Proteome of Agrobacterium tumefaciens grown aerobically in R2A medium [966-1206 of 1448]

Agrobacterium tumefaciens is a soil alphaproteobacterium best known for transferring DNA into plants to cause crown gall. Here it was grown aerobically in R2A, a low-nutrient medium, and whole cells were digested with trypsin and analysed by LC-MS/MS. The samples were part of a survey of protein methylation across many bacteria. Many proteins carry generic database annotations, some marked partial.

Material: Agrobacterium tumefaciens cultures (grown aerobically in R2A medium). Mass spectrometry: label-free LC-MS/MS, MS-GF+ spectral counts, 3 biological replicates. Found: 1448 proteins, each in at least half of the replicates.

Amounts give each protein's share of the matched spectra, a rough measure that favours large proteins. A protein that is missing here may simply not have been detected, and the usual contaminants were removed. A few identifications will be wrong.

rank	id	description	share (%)
966	WP_020810203.1	hypothetical protein	0.022
967	WP_004429967.1	lactoylglutathione lyase	0.022
968	WP_020810568.1	ATP-dependent Clp protease ATP-binding subunit ClpA, partial	0.022
969	WP_020810847.1	large-conductance mechanosensitive channel protein, partial	0.022
970	WP_031233668.1	molecular chaperone Hsp70	0.022
971	WP_020808587.1	hypothetical protein	0.021
972	WP_020812456.1	hypothetical protein	0.02
973	WP_031234589.1	peptidase S49	0.02
974	WP_020810571.1	N-(5'-phosphoribosyl)anthranilate isomerase	0.02
975	WP_020812892.1	sugar ABC transporter ATP-binding protein	0.02
976	WP_020810265.1	phenazine biosynthesis protein PhzF	0.02
977	WP_020811362.1	methylenetetrahydrofolate--tRNA-(uracil(54)-C(5))-methyltransferase (FADH(2)-oxidizing) TrmFO	0.02
978	WP_020813259.1	oxidoreductase	0.02
979	WP_020812443.1	hemolysin	0.02
980	WP_020811304.1	glutaminase	0.02
981	WP_020809257.1	ureidoglycolate hydrolase	0.02
982	WP_020809469.1	oxidoreductase	0.02
983	WP_020813569.1	ABC transporter substrate-binding protein	0.02
984	WP_020810164.1	ABC transporter substrate-binding protein	0.02
985	WP_020813397.1	permease, partial	0.02
986	WP_003505160.1	2-hydroxy-3-oxopropionate reductase	0.02
987	WP_020810529.1	alkanesulfonate monooxygenase	0.02
988	WP_020810346.1	hypothetical protein	0.02
989	WP_020812249.1	transcriptional regulator, partial	0.02
990	WP_020812416.1	oxidoreductase	0.02
991	WP_003509581.1	hypothetical protein	0.02
992	WP_020812947.1	methylglyoxal synthase	0.02
993	WP_003509115.1	CsbD family protein	0.02
994	WP_003509952.1	holo-ACP synthase	0.02
995	WP_003503464.1	flagellar M-ring protein FliF	0.02
996	WP_003524846.1	lipid A biosynthesis lauroyl acyltransferase	0.02
997	WP_020810280.1	cysteine desulfurase	0.02
998	WP_020808612.1	hypothetical protein	0.02
999	WP_020813066.1	bifunctional methylenetetrahydrofolate dehydrogenase/methenyltetrahydrofolate cyclohydrolase	0.02
1000	WP_003502976.1	malic enzyme	0.02
1001	WP_003503749.1	transcriptional repressor	0.02
1002	WP_020810547.1	hypothetical protein	0.02
1003	WP_020813207.1	asparaginase	0.02
1004	WP_003504940.1	membrane protein	0.02
1005	WP_020808694.1	prolyl-tRNA editing protein	0.02
1006	WP_020812539.1	adenosine deaminase	0.02
1007	WP_020811930.1	tRNA (N6-isopentenyl adenosine(37)-C2)-methylthiotransferase MiaB	0.02
1008	WP_020811194.1	sugar ABC transporter ATP-binding protein	0.02
1009	WP_020813370.1	glyoxalase	0.02
1010	WP_031234534.1	hydroxymethylbilane synthase, partial	0.02
1011	WP_020809136.1	indole-3-glycerol-phosphate synthase	0.02
1012	WP_020810327.1	nitroreductase family protein	0.02
1013	WP_020813659.1	Zn-dependent hydrolase	0.02
1014	WP_020812035.1	cysteine desufuration protein SufE	0.02
1015	WP_020812694.1	sugar kinase	0.02
1016	WP_020811348.1	MexE family multidrug efflux RND transporter periplasmic adaptor subunit	0.02
1017	WP_020813288.1	D-amino-acid dehydrogenase	0.02
1018	WP_020812932.1	transcriptional regulator, partial	0.02
1019	WP_020812317.1	ribonucleotide-diphosphate reductase subunit alpha	0.02
1020	WP_020809636.1	5-deoxy-glucuronate isomerase	0.02
1021	WP_003507167.1	ribosome-binding factor A	0.02
1022	WP_031234228.1	succinoglycan biosynthesis protein exow	0.02
1023	WP_020811113.1	LacI family transcriptional regulator	0.02
1024	WP_020810027.1	pyruvate carboxylase	0.02
1025	WP_020813065.1	alpha-glucoside ABC transporter substrate-binding protein	0.02
1026	WP_020812797.1	tRNA pseudouridine(55) synthase TruB	0.02
1027	WP_031233644.1	DNA mismatch repair protein MutL	0.02
1028	WP_031234316.1	type VI secretion protein, partial	0.019
1029	WP_020813599.1	cyclopropane-fatty-acyl-phospholipid synthase	0.019
1030	WP_003518078.1	sugar ABC transporter substrate-binding protein	0.018
1031	WP_049832304.1	hemagglutinin	0.018
1032	WP_031233509.1	tonB-system energizer ExbB	0.018
1033	WP_003507931.1	ribulose-phosphate 3-epimerase	0.018
1034	WP_049832315.1	thiamine transporter substrate binding subunit	0.018
1035	WP_020808907.1	sulfate ABC transporter ATP-binding protein	0.018
1036	WP_020811057.1	nitrate ABC transporter substrate-binding protein	0.018
1037	WP_020808797.1	enoyl-CoA hydratase	0.018
1038	WP_031234402.1	mannosylfructose-phosphate synthase	0.018
1039	WP_020810866.1	lactoylglutathione lyase	0.018
1040	WP_031233931.1	hypothetical protein	0.018
1041	WP_020812654.1	2-hydroxy-acid oxidase	0.018
1042	WP_003509959.1	SsrA-binding protein	0.018
1043	WP_020808553.1	2,5-dioxovalerate dehydrogenase, partial	0.018
1044	WP_020812127.1	thymidine kinase	0.018
1045	WP_020812619.1	carboxymethylenebutenolidase	0.017
1046	WP_003520131.1	hypothetical protein	0.017
1047	WP_031233869.1		0.017
1048	WP_020812817.1	cation transporter	0.017
1049	WP_003505322.1	chromosome partitioning protein ParA	0.017
1050	WP_003505487.1	glutathione ABC transporter permease	0.017
1051	WP_003522691.1	pectin degradation protein	0.017
1052	WP_020812059.1	glycosyltransferase 25 family member 1	0.017
1053	WP_020809434.1	amino acid ABC transporter permease	0.017
1054	WP_020812598.1	alpha-amylase	0.017
1055	WP_003520511.1	chorismate mutase	0.017
1056	WP_020810625.1	cAMP-dependent kinase	0.017
1057	WP_020809336.1	endonuclease	0.017
1058	WP_020809262.1	alpha-hydroxy-acid oxidizing enzyme	0.017
1059	WP_020813595.1	glycine--tRNA ligase subunit beta	0.017
1060	WP_020809505.1	diacylglycerol kinase	0.017
1061	WP_035261615.1	multidrug ABC transporter ATP-binding protein	0.017
1062	WP_031234254.1	ATP-dependent DNA helicase	0.017
1063	WP_020810520.1	thiamine phosphate synthase	0.017
1064	WP_003493773.1	response regulator	0.017
1065	WP_003503147.1	hypothetical protein	0.017
1066	WP_003503153.1	3-deoxy-D-manno-octulosonic acid transferase	0.017
1067	WP_003509427.1	endo-1,4-beta-xylanase	0.017
1068	WP_020813275.1	LysR family transcriptional regulator	0.017
1069	WP_003505651.1	AsnC family transcriptional regulator	0.017
1070	WP_020812050.1	thymidylate synthase	0.017
1071	WP_031234000.1	dihydropteroate synthase	0.017
1072	WP_020813106.1	oxidoreductase	0.017
1073	WP_003523719.1	preprotein translocase subunit SecE	0.017
1074	WP_003503758.1	universal stress protein A	0.017
1075	WP_020813637.1	DUF4432 domain-containing protein	0.017
1076	WP_020810240.1	UDP-hexose transferase	0.017
1077	WP_031233942.1	ATP-binding protein	0.017
1078	WP_020809922.1	short chain dehydrogenase, partial	0.017
1079	WP_003504054.1	multidrug efflux RND transporter permease subunit	0.017
1080	WP_020810851.1	helix-turn-helix transcriptional regulator, partial	0.017
1081	WP_020810876.1	sugar ABC transporter ATP-binding protein	0.017
1082	WP_003507054.1	NTP pyrophosphohydrolase	0.017
1083	WP_020809616.1	DNA mismatch repair protein MutT	0.017
1084	WP_020812159.1	alpha/beta hydrolase, partial	0.017
1085	WP_003503483.1	chemotaxis protein CheX	0.017
1086	WP_003508494.1	proline/glycine betaine ABC transporter ATP-binding protein	0.017
1087	WP_003492073.1	pyrimidine utilization protein A	0.017
1088	WP_020811598.1	sensor histidine kinase	0.017
1089	WP_020811426.1	hypothetical protein	0.017
1090	WP_031234582.1	glutamine amidotransferase, partial	0.017
1091	WP_020810988.1	DeoR family transcriptional regulator	0.017
1092	WP_020810407.1	type IV secretory pathway protein AcvB	0.017
1093	WP_020809438.1	DNA translocase FtsK	0.015
1094	WP_020811174.1	DNA repair protein RadA, partial	0.015
1095	WP_003524988.1	magnesium transporter	0.015
1096	WP_020810150.1	hypothetical protein	0.015
1097	WP_003505386.1	imidazole glycerol phosphate synthase subunit HisH	0.015
1098	WP_020809496.1	monooxygenase	0.015
1099	WP_020010027.1	nodulation protein NodN	0.015
1100	WP_020810661.1	nitrogen fixation virulence-island protein	0.015
1101	WP_003508674.1	dipeptide ABC transporter permease DppC	0.015
1102	WP_020812538.1	phosphopentomutase	0.015
1103	WP_020812500.1	glutathione S-transferase	0.015
1104	WP_020812172.1	transcriptional regulator, partial	0.015
1105	WP_020810935.1	3-hydroxybutyrate dehydrogenase, partial	0.015
1106	WP_020810826.1	peptidase	0.015
1107	WP_003503986.1	ABC transporter ATP-binding protein	0.015
1108	WP_020813562.1	peptidase M3	0.015
1109	WP_020809074.1	ribonuclease HI	0.015
1110	WP_020809686.1	precorrin-3B C(17)-methyltransferase	0.015
1111	WP_031234345.1	chemotaxis protein	0.015
1112	WP_020813214.1	amidohydrolase	0.015
1113	WP_020812916.1	electron transfer flavoprotein subunit beta	0.015
1114	WP_020813653.1	nitrate ABC transporter substrate-binding protein	0.015
1115	WP_020812009.1	3-methyl-2-oxobutanoate hydroxymethyltransferase	0.015
1116	WP_020811638.1	glycine/betaine ABC transporter substrate-binding protein	0.015
1117	WP_020811175.1	TetR family transcriptional regulator, partial	0.015
1118	WP_003502023.1	oxidoreductase	0.015
1119	WP_003505257.1	Zn-dependent protease	0.015
1120	WP_020810230.1	ATP-binding protein, partial	0.015
1121	WP_020810655.1	PleD family two-component system response regulator	0.015
1122	WP_003502855.1	alpha/beta hydrolase	0.015
1123	WP_020813093.1	hypothetical protein	0.015
1124	WP_020813313.1	hypothetical protein	0.015
1125	WP_020808474.1	MFS transporter	0.015
1126	WP_020810385.1	monovalent cation/H+ antiporter subunit D	0.015
1127	WP_020810293.1	3-hydroxyacyl-ACP dehydratase	0.015
1128	WP_020812787.1	nucleoside triphosphate hydrolase	0.015
1129	WP_020813432.1	sugar ABC transporter ATP-binding protein	0.015
1130	WP_020808733.1	chemoreceptor methyl-accepting chemotaxis protein	0.015
1131	WP_020808670.1	ABC transporter substrate-binding protein	0.015
1132	WP_020808799.1	TlyA family rRNA (cytidine-2'-O)-methyltransferase	0.015
1133	WP_020812100.1	NAD(P)H-dependent oxidoreductase	0.015
1134	WP_031233663.1	two-component sensor histidine kinase	0.015
1135	WP_020813434.1	beta-mannosidase	0.015
1136	WP_020811004.1	thiamine ABC transporter ATP-binding protein, partial	0.015
1137	WP_020811282.1	tRNA-binding protein	0.015
1138	WP_003505031.1	short-chain dehydrogenase	0.015
1139	WP_003508080.1	N-acetyltransferase	0.015
1140	WP_003503726.1	DNA recombinase	0.015
1141	WP_003509022.1	hypothetical protein	0.015
1142	WP_020812040.1	glutathione S-transferase, partial	0.015
1143	WP_003509889.1	hypothetical protein	0.015
1144	WP_003505071.1	thiol:disulfide interchange protein CycY	0.015
1145	WP_020813413.1	molybdopterin synthase sulfur carrier subunit	0.015
1146	WP_031234004.1	amidohydrolase	0.015
1147	WP_003525092.1	sugar ABC transporter substrate-binding protein	0.015
1148	WP_020809712.1	septum formation inhibitor Maf	0.015
1149	WP_031233922.1	K+/H+ antiporter	0.015
1150	WP_020812298.1	geranylgeranyl pyrophosphate synthase, partial	0.015
1151	WP_020811034.1	ABC transporter substrate-binding protein	0.015
1152	WP_031233477.1	cytochrome oxidase	0.015
1153	WP_003523412.1	LysR family transcriptional regulator	0.015
1154	WP_020809005.1	acyl-CoA dehydrogenase	0.015
1155	WP_020808610.1	poly(A) polymerase	0.015
1156	WP_020810202.1	hypothetical protein	0.015
1157	WP_020810001.1	F plasmid pilus formation	0.015
1158	WP_020809861.1	DNA polymerase III subunit epsilon	0.015
1159	WP_020812412.1	dehydratase	0.015
1160	WP_020810637.1	DNA repair protein RadA, partial	0.015
1161	WP_020809357.1	homospermidine synthase	0.015
1162	WP_003521169.1	N-(5'-phosphoribosyl)anthranilate isomerase	0.015
1163	WP_020810895.1	oxidoreductase	0.015
1164	WP_020810221.1	hypothetical protein	0.015
1165	WP_020812480.1	hypothetical protein	0.013
1166	WP_020813304.1	NAD-dependent succinate-semialdehyde dehydrogenase	0.013
1167	WP_020809346.1	homospermidine synthase	0.013
1168	WP_020011362.1	aminoacyl-tRNA hydrolase	0.013
1169	WP_020812845.1	hypothetical protein	0.013
1170	WP_020809748.1	pyridine nucleotide-disulfide oxidoreductase	0.013
1171	WP_049832258.1	bifunctional glutamine-synthetase adenylyltransferase/deadenyltransferase	0.013
1172	WP_003503362.1	flagellar biosynthesis repressor FlbT	0.013
1173	WP_003503261.1	hypothetical protein	0.013
1174	WP_013637243.1	molecular chaperone GroES	0.013
1175	WP_020810253.1	adenosylmethionine--8-amino-7-oxononanoate aminotransferase BioA	0.013
1176	WP_003505486.1	peptide ABC transporter permease	0.013
1177	WP_020810832.1	nucleoside hydrolase	0.013
1178	WP_020808517.1	peptide ABC transporter substrate-binding protein	0.013
1179	WP_020812181.1	NAD-dependent succinate-semialdehyde dehydrogenase	0.013
1180	WP_020810149.1	type IV secretory pathway protein AcvB	0.013
1181	WP_020813141.1	NADP-dependent oxidoreductase, partial	0.013
1182	WP_020810310.1	GCN5 family N-acetyltransferase, partial	0.013
1183	WP_020808590.1	glycosyl transferase family 1	0.013
1184	WP_049832329.1	tRNA(5-methylaminomethyl-2-thiouridine)-methyltransferase	0.013
1185	WP_020812397.1	5'-methylthioadenosine/S-adenosylhomocysteine nucleosidase	0.013
1186	WP_020809538.1	haloacid dehalogenase	0.013
1187	WP_020813322.1	transcriptional regulator	0.013
1188	WP_020810626.1	membrane protein	0.013
1189	WP_020811800.1	arylesterase	0.013
1190	WP_031234309.1	LacI family transcriptional regulator	0.013
1191	WP_031233481.1	NAD(P)-dependent oxidoreductase	0.013
1192	WP_020813552.1	3'-5' exonuclease	0.013
1193	WP_020813590.1	membrane protein	0.013
1194	WP_020813660.1	TetR family transcriptional regulator	0.013
1195	WP_020813200.1	hypothetical protein	0.013
1196	WP_020810488.1	3-hydroxyisobutyrate dehydrogenase	0.013
1197	WP_031233561.1	hypothetical protein	0.013
1198	WP_031234391.1	exopolyphosphatase	0.013
1199	WP_020812073.1	phosphoglycerate mutase	0.013
1200	WP_003509303.1	MerR family transcriptional regulator	0.013
1201	WP_020808531.1	ABC transporter ATP-binding protein	0.013
1202	WP_020809091.1	metal-dependent hydrolase	0.013
1203	WP_031234485.1	alpha-glucosidase	0.013
1204	WP_020810248.1	AMP-dependent synthetase	0.013
1205	WP_020811286.1	methyl-accepting chemotaxis protein	0.013
1206	WP_003502174.1	adenylate cyclase	0.013